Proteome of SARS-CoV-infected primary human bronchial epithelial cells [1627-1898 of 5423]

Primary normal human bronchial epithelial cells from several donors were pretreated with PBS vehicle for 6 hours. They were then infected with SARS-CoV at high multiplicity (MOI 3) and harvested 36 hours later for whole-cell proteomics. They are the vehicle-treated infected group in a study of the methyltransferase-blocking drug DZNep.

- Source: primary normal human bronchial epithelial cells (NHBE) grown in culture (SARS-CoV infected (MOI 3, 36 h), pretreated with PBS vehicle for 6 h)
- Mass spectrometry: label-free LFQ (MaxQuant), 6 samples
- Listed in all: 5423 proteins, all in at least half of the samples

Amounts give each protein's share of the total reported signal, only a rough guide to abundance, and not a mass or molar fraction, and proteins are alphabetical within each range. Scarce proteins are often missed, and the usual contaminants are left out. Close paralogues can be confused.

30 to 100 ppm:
- ABCD3 – ATP-binding cassette sub-family D member 3
- ABCF2 – ATP-binding cassette sub-family F member 2
- ADA – Adenosine deaminase
- ADAM9 – Disintegrin and metalloproteinase domain-containing protein 9
- ADI1 – Acireductone dioxygenase
- ADPGK – ADP-dependent glucokinase
- ADPRS – ADP-ribosylhydrolase ARH3
- AKT1 – RAC-alpha serine/threonine-protein kinase
- ALDH1B1 – Aldehyde dehydrogenase X, mitochondrial
- ALDH2 – Aldehyde dehydrogenase, mitochondrial
- ALDH9A1 – 4-trimethylaminobutyraldehyde dehydrogenase
- ANKLE2 – Ankyrin repeat and LEM domain-containing protein 2
- AP3M1 – AP-3 complex subunit mu-1
- API5 – Apoptosis inhibitor 5
- APLP2 – Amyloid beta precursor like protein 2
- APPL1 – DCC-interacting protein 13-alpha
- APRT – Adenine phosphoribosyltransferase
- ARFGAP3 – ADP-ribosylation factor GTPase-activating protein 3
- ARHGEF2 – Rho guanine nucleotide exchange factor 2
- ARHGEF28 – Rho guanine nucleotide exchange factor 28
- ASAH1 – Acid ceramidase
- ATAD1 – Outer mitochondrial transmembrane helix translocase
- ATP13A1 – Endoplasmic reticulum transmembrane helix translocase
- ATP6V1F – V-type proton ATPase subunit F
- ATP6V1H – V-type proton ATPase subunit H
- ATXN2 – Ataxin-2
- BCAP29 – B-cell receptor-associated protein 29
- BCR – Breakpoint cluster region protein
- BRK1 – Protein BRICK1
- BYSL – Bystin
- CARM1 – Histone-arginine methyltransferase CARM1
- CASP4 – Caspase-4
- CCDC50 – Coiled-coil domain-containing protein 50
- CDC5L – Cell division cycle 5-like protein
- CEP170B – Centrosomal protein of 170 kDa protein B
- CHCHD3 – MICOS complex subunit MIC19
- CHD2 – Chromodomain-helicase-DNA-binding protein 2
- CLPTM1 – Putative lipid scramblase CLPTM1
- CLTA – Clathrin light chain A
- CNBP – CCHC-type zinc finger nucleic acid binding protein
- COPG2 – Coatomer subunit gamma-2
- CORO7 – Coronin-7
- CPNE1 – Copine-1
- CSRP2 – Cysteine and glycine-rich protein 2
- CTBP1 – C-terminal-binding protein 1
- CTTNBP2NL – CTTNBP2 N-terminal-like protein
- CUL1 – Cullin-1
- CUL2 – Cullin-2
- CUL3 – Cullin-3
- CYB5R2 – NADH-cytochrome b5 reductase 2
- DAP – Death-associated protein 1
- DBT – Lipoamide acyltransferase component of branched-chain alpha-keto acid dehydrogenase complex, mitochondrial
- DCTPP1 – dCTP pyrophosphatase 1
- DDI2 – Protein DDI1 homolog 2
- DDRGK1 – DDRGK domain-containing protein 1
- DDX46 – Probable ATP-dependent RNA helicase DDX46
- DERA – Deoxyribose-phosphate aldolase
- DFFA – DNA fragmentation factor subunit alpha
- DHRS1 – Dehydrogenase/reductase SDR family member 1
- DIABLO – Diablo IAP-binding mitochondrial protein
- DIP2B – Disco-interacting protein 2 homolog B
- DNAJB2 – DnaJ homolog subfamily B member 2
- DNAJB6 – DnaJ homolog subfamily B member 6
- DOCK7 – Dedicator of cytokinesis protein 7
- DUSP3 – Dual specificity protein phosphatase 3
- EEF1E1 – Eukaryotic translation elongation factor 1 epsilon-1
- EIF2AK2 – Interferon-induced, double-stranded RNA-activated protein kinase
- EIF4A3 – Eukaryotic initiation factor 4A-III
- EML2 – Echinoderm microtubule-associated protein-like 2
- ENO2 – Gamma-enolase
- EPB41L2 – Band 4.1-like protein 2
- EPN1 – Epsin-1
- EPS15L1 – Epidermal growth factor receptor substrate 15-like 1
- ERGIC1 – Endoplasmic reticulum-Golgi intermediate compartment protein 1
- ERH – Enhancer of rudimentary homolog
- ERMP1 – Endoplasmic reticulum metallopeptidase 1
- ERP29 – Endoplasmic reticulum resident protein 29
- ESRP1 – Epithelial splicing regulatory protein 1
- EXOC5 – Exocyst complex component 5
- EXOC6B – Exocyst complex component 6B
- F11R – Junctional adhesion molecule A
- FAHD1 – Oxaloacetate tautomerase FAHD1, mitochondrial
- FAM25G/FAM25C/FAM25A – Protein FAM25G
- FAU – Ubiquitin-like FUBI-ribosomal protein eS30 fusion protein
- FILIP1L – Filamin A-interacting protein 1-like
- FNTA – Protein farnesyltransferase/geranylgeranyltransferase type-1 subunit alpha
- FTL – Ferritin light chain
- GDI1 – Rab GDP dissociation inhibitor alpha
- GEMIN5 – Gem-associated protein 5
- GIGYF2 – GRB10-interacting GYF protein 2
- GMPR2 – GMP reductase 2
- GNB2 – Guanine nucleotide-binding protein G(I)/G(S)/G(T) subunit beta-2
- GNG5 – Guanine nucleotide-binding protein G(I)/G(S)/G(O) subunit gamma-5
- GNPDA1 – Glucosamine-6-phosphate deaminase 1
- GNPNAT1 – Glucosamine 6-phosphate N-acetyltransferase
- GNS – N-acetylglucosamine-6-sulfatase
- GOLGA5 – Golgin subfamily A member 5
- GPX4 – Phospholipid hydroperoxide glutathione peroxidase GPX4
- GTF2I – General transcription factor II-I
- GYG1 – Glycogenin-1
- HCLS1 – Hematopoietic lineage cell-specific protein
- HEBP2 – Heme-binding protein 2
- HEXA – Beta-hexosaminidase subunit alpha
- HNRNPDL – Heterogeneous nuclear ribonucleoprotein D-like
- HPRT1 – Hypoxanthine-guanine phosphoribosyltransferase
- HS1BP3 – HCLS1-binding protein 3
- ICAM1 – Intercellular adhesion molecule 1
- IGF2BP3 – Insulin-like growth factor 2 mRNA-binding protein 3
- IGFBP7 – Insulin-like growth factor-binding protein 7
- IL1B – Interleukin-1 beta
- IL36G – Interleukin-36 gamma
- ILVBL – 2-hydroxyacyl-CoA lyase 2
- IRAK4 – Interleukin-1 receptor-associated kinase 4
- IRGQ – Immunity-related GTPase family Q protein
- ISG15 – Ubiquitin-like protein ISG15
- ITGA5 – Integrin alpha-5
- ITPA – Inosine triphosphate pyrophosphatase
- KIAA1217 – Sickle tail protein homolog
- KLK5 – Kallikrein-5
- KPNA3 – Importin subunit alpha-4
- LEMD2 – LEM domain-containing protein 2
- LEMD3 – Inner nuclear membrane protein Man1
- LIN7C – Protein lin-7 homolog C
- LLGL1 – Lethal(2) giant larvae protein homolog 1
- LNPEP – Leucyl-cystinyl aminopeptidase
- LPXN – Leupaxin
- LRRC8A – Volume-regulated anion channel subunit LRRC8A
- LSR – Lipolysis-stimulated lipoprotein receptor
- LY6D – Lymphocyte antigen 6D
- M6PR – Cation-dependent mannose-6-phosphate receptor
- MAB21L4 – Protein mab-21-like 4
- MAGED2 – Melanoma-associated antigen D2
- MAGOHB/MAGOH – Protein mago nashi homolog 2
- MAP7 – Ensconsin
- MAPK13 – Mitogen-activated protein kinase 13
- MBNL1 – Muscleblind-like protein 1
- MCU – Calcium uniporter protein, mitochondrial
- MOB1A – MOB kinase activator 1A
- MRI1 – Methylthioribose-1-phosphate isomerase
- MTX2 – Metaxin-2
- MYBBP1A – Myb-binding protein 1A
- MYCBP – c-Myc-binding protein
- NAXE – NAD(P)H-hydrate epimerase
- NCEH1 – Neutral cholesterol ester hydrolase 1
- NDRG3 – Protein NDRG3
- NDUFAB1 – Acyl carrier protein, mitochondrial
- NECAP2 – Adaptin ear-binding coat-associated protein 2
- NEDD4L – E3 ubiquitin-protein ligase NEDD4-like
- NFKB1 – Nuclear factor NF-kappa-B p105 subunit
- NUFIP2 – FMR1-interacting protein NUFIP2
- NUP153 – Nuclear pore complex protein Nup153
- NUP50 – Nuclear pore complex protein Nup50
- NUP54 – Nucleoporin p54
- NUP62 – Nuclear pore glycoprotein p62
- OSBPL8 – Oxysterol-binding protein-related protein 8
- OSBPL9 – Oxysterol-binding protein-related protein 9
- PACSIN3 – Protein kinase C and casein kinase substrate in neurons protein 3
- PAIP1 – Polyadenylate-binding protein-interacting protein 1
- PARD3 – Partitioning defective 3 homolog
- PARVA – Alpha-parvin
- PBDC1 – Protein PBDC1
- PCK2 – Phosphoenolpyruvate carboxykinase [GTP], mitochondrial
- PDCD11 – Protein RRP5 homolog
- PDCD4 – Programmed cell death protein 4
- PDHB – Pyruvate dehydrogenase E1 component subunit beta, mitochondrial
- PDXDC1 – Pyridoxal-dependent decarboxylase domain-containing protein 1
- PEPD – Xaa-Pro dipeptidase
- PEX14 – Peroxisomal membrane protein PEX14
- PFDN6 – Prefoldin subunit 6
- PGAM5 – Serine/threonine-protein phosphatase PGAM5, mitochondrial
- PHLDB2 – Pleckstrin homology-like domain family B member 2
- PLBD2 – Putative phospholipase B-like 2
- PLEKHA5 – Pleckstrin homology domain-containing family A member 5
- PLEKHG3 – Pleckstrin homology domain-containing family G member 3
- PPM1G – Protein phosphatase 1G
- PPP1R2/PPP1R2B – Protein phosphatase inhibitor 2
- PPP6R3 – Serine/threonine-protein phosphatase 6 regulatory subunit 3
- PRKAA1 – 5'-AMP-activated protein kinase catalytic subunit alpha-1
- PRKRA – Interferon-inducible double-stranded RNA-dependent protein kinase activator A
- PRNP – Major prion protein
- PRRC1 – Protein PRRC1
- PRRC2A – Protein PRRC2A
- PSMF1 – Proteasome inhibitor PI31 subunit
- PTGR1 – Prostaglandin reductase 1
- PTPA – Serine/threonine-protein phosphatase 2A activator
- PTPN23 – Tyrosine-protein phosphatase non-receptor type 23
- PURA – Transcriptional activator protein Pur-alpha
- PYM1 – Partner of Y14 and mago
- RAB25 – Ras-related protein Rab-25
- RAC2 – Ras-related C3 botulinum toxin substrate 2
- RAE1 – mRNA export factor RAE1
- RALB – Ras-related protein Ral-B
- RBM4 – RNA-binding protein 4
- RELCH – RAB11-binding protein RELCH
- RFTN1 – Raftlin
- RHOG – Rho-related GTP-binding protein RhoG
- RNMT – mRNA cap guanine-N(7) methyltransferase
- RPS25 – Small ribosomal subunit protein eS25
- RPS27L – Ribosomal protein eS27-like
- RPS6KA3 – Ribosomal protein S6 kinase alpha-3
- RRAGC – Ras-related GTP-binding protein C
- S – Spike glycoprotein from Severe acute respiratory syndrome coronavirus 2
- SCAMP1 – Secretory carrier-associated membrane protein 1
- SCAMP3 – Secretory carrier-associated membrane protein 3
- SCRN1 – Secernin-1
- SEC11A – Signal peptidase complex catalytic subunit SEC11A
- SEC24D – Protein transport protein Sec24D
- SERPINB7 – Serpin B7
- SERPINE1 – Plasminogen activator inhibitor 1
- SF3B5 – Splicing factor 3B subunit 5
- SFXN3 – Sideroflexin-3
- SGTA – Small glutamine-rich tetratricopeptide repeat-containing protein alpha
- SKIC2 – Superkiller complex protein 2
- SLC38A2 – Sodium-coupled neutral amino acid symporter 2
- SLC39A7 – Zinc transporter SLC39A7
- SLC4A7 – Sodium bicarbonate cotransporter 3
- SLPI – Antileukoproteinase
- SMARCC2 – SWI/SNF complex subunit SMARCC2
- SNX1 – Sorting nexin-1
- SNX2 – Sorting nexin-2
- SNX6 – Sorting nexin-6
- SNX9 – Sorting nexin-9
- SORD – Sorbitol dehydrogenase
- SPECC1L – Cytospin-A
- SPTLC1 – Serine palmitoyltransferase 1
- SRGAP2 – SLIT-ROBO Rho GTPase-activating protein 2
- SRP14 – Signal recognition particle 14 kDa protein
- SRPK1 – SRSF protein kinase 1
- SRPRA – Signal recognition particle receptor subunit alpha
- SRSF9 – Serine/arginine-rich splicing factor 9
- STOML2 – Stomatin-like protein 2, mitochondrial
- STX5 – Syntaxin-5
- STX7 – Syntaxin-7
- SUMF2 – Inactive C-alpha-formylglycine-generating enzyme 2
- SURF4 – Surfeit locus protein 4
- SYAP1 – Synapse-associated protein 1
- TACC2 – Transforming acidic coiled-coil-containing protein 2
- TBRG4 – FAST kinase domain-containing protein 4
- TCIRG1 – V-type proton ATPase 116 kDa subunit a 3
- TCOF1 – Treacle protein
- TIAL1 – Nucleolysin TIAR
- TIMM44 – Mitochondrial import inner membrane translocase subunit TIM44
- TMEM132A – Transmembrane protein 132A
- TMEM41B – Transmembrane protein 41B
- TMTC3 – Protein O-mannosyl-transferase TMTC3
- TOLLIP – Toll-interacting protein
- TRIP4 – Activating signal cointegrator 1
- TSG101 – Tumor susceptibility gene 101 protein
- TST – Thiosulfate sulfurtransferase
- TUFT1 – Tuftelin
- U2AF1 – Splicing factor U2AF 35 kDa subunit
- U2SURP – U2 snRNP-associated SURP motif-containing protein
- UBA2 – SUMO-activating enzyme subunit 2
- UBA5 – Ubiquitin-like modifier-activating enzyme 5
- UBE2D1/UBE2D4 – Ubiquitin-conjugating enzyme E2 D1
- UBE2H – Ubiquitin-conjugating enzyme E2 H
- UBE2M – NEDD8-conjugating enzyme Ubc12
- UBXN4 – UBX domain-containing protein 4
- UCHL1 – Ubiquitin carboxyl-terminal hydrolase isozyme L1
- UCHL5 – Ubiquitin carboxyl-terminal hydrolase isozyme L5
- UNC45A – Protein unc-45 homolog A
- VBP1 – Prefoldin subunit 3
- VCPIP1 – Deubiquitinating protein VCPIP1
- VWA5A – von Willebrand factor A domain-containing protein 5A
- WASF2 – Actin-binding protein WASF2
- WASHC2A – WASH complex subunit 2A
- WASL – Actin nucleation-promoting factor WASL
- XRN2 – 5'-3' exoribonuclease 2
- YARS2 – Tyrosine--tRNA ligase, mitochondrial
- YKT6 – Synaptobrevin homolog YKT6
- YTHDF2 – YTH domain-containing family protein 2
- YTHDF3 – YTH domain-containing family protein 3